Slc15a2 – Solute carrier family 15 member 2, Mus musculus

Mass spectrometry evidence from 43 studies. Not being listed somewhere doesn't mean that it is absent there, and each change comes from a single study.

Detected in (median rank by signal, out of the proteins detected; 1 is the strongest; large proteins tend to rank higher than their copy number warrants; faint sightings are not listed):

urine [#500 of 1300 (2 studies, 370 to 620)]
cortex [#2600 of 6700 (1 study)]
astrocytes [#2600 of 6200 (1 study)]
glomerulus [#2300 of 4000 (1 study)]
kidney [#3200 of 6300 (10 studies, middle half 2100 to 3500)]
prefrontal cortex [#2800 of 5100 (1 study)]
striatum [#3500 of 7700 (2 studies, 2700 to 4400)]
hippocampus [#3100 of 5300 (5 studies, 2700 to 4600)]
retina [#3700 of 7300 (1 study)]
peritoneal macrophages [#3700 of 6800 (1 study)]
cortical astrocytes [#3600 of 6500 (1 study)]
brain [#4200 of 7200 (8 studies, middle half 3400 to 4800)]
thalamus [#4900 of 8800 (1 study)]
kidney tubules [#4300 of 6600 (1 study)]
forebrain [#4700 of 7600 (1 study)]
hypothalamus [#4400 of 6300 (1 study)]
spinal cord stem cell cultures [#4800 of 7700 (1 study)]
spleen [#4600 of 6600 (1 study)]
liver [#5800 of 11000 (1 study)]
cerebral cortex [#4600 of 6600 (3 studies, 2600 to 5300)]

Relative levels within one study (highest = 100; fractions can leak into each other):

kidney 100, brain 47, liver 29
kidney 100, brain 66, liver 33

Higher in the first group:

kidney of C57BL/6J mice; 4 weeks vs 1 week of age: 2.2× (n=10)

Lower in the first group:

single pre-implantation mouse embryos; mTOR inhibitor (5 days) vs normal E4.5: 3.1× (n=4)
single pre-implantation mouse embryos; FOXO inhibitor vs none, both under mTOR inhibitor for 2 days: 2.6× (n=5)
hippocampus of 10-week-old male mice; CMTR1 conditional knockout (Emx1-Cre) vs wild type: 1.4× (n=4)
kidney of adult mice; unilateral ureteral obstruction vs sham operation: quantified only in Sham (n=5)
kidney of mice with hepatocyte-specific Uox deletion and control mice; liver-specific Uox knockout vs control: 2.1× (n=6)

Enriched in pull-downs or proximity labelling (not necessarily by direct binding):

streptavidin pull-downs of biotinylated proteins from isolated cortical blood vessels of adult mice with astrocyte-specific AAV expression; astrocyte TurboID endfoot pull-down vs tdTomato control pull-down, both PBS-injected: quantified only in TurboID PBS (n=3)

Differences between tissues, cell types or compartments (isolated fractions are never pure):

Mus musculus; dorsal spinal cord vs dorsal root ganglia: quantified only in Spinal cord (n=6)
Mus musculus; kidney vs brain: 2.1× higher (n=2)
Mus musculus; kidney vs brain: 1.5× higher (n=2)
Mus musculus; liver vs brain: 2× lower (n=2)